Title: Babesia divergens infection and GC-MS metabolites in red blood cell culture medium

Babesia divergens is an apicomplexan parasite that grows inside human red blood cells. Supernatants from erythrocyte cultures at about 40% parasitemia were compared with supernatants from uninfected erythrocytes kept in the same medium. Metabolites were measured by gas chromatography–mass spectrometry.

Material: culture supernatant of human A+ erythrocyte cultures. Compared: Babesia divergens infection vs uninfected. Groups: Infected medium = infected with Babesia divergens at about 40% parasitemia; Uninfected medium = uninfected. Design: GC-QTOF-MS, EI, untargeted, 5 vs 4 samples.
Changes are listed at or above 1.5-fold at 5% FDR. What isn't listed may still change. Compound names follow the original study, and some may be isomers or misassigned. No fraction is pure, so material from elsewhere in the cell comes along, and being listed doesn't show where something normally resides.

Of 37 compounds tested, 7 were higher and 5 lower in “Infected medium” than in “Uninfected medium”.

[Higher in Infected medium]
Metabolite	Fold	Same direction in
Glycerol 1-phosphate	32x	5/5
Glycerol 2-phosphate	16x	5/5
Uracil	11x	5/5
Galactose	3x	5/5
Stearic acid	2.2x	5/5
Glyceric acid	1.7x	5/5
Gluconic acid or Galactonic acid	1.6x	5/5

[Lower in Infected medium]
Compound	Fold	Same direction in
Hexose	3.1x	5/5
Glucose	2.6x	5/5
Glycerol	2.2x	5/5
Erythronic acid	1.7x	5/5
Arabitol or Ribitol	1.5x	5/5

Glucose and an unresolved hexose fall in the medium of infected cultures, in keeping with heavier sugar consumption by parasitized cells, while galactose rises. Glycerol phosphates and uracil rise strongly. Part of this may come from parasite metabolism and part from contents released when host cells rupture at parasite egress.